**THIM (Hydroxyethylthiazole kinase), Arabidopsis thaliana**

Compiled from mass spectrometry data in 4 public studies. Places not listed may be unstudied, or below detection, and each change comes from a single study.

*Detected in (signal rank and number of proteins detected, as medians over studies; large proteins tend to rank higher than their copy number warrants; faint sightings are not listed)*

- seedling — rank 4500 of 6500 (2 studies, 4400 to 4600)

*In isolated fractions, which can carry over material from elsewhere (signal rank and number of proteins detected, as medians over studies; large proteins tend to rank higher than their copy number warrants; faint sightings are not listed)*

- cell suspension culture, soluble fraction — rank 1700 of 6000 (1 study)

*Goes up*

- Arabidopsis thaliana plants; nitrogen starvation vs control with nitrogen, in atg5 knockout: 4.3-fold (n=4)
- Arabidopsis thaliana plants; nitrogen starvation vs control with nitrogen, in atg7 knockout: 2.6-fold (n=4)

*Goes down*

- Arabidopsis thaliana plants; carbon starvation vs control with carbon, in atg7 knockout: 1.8-fold (n=4)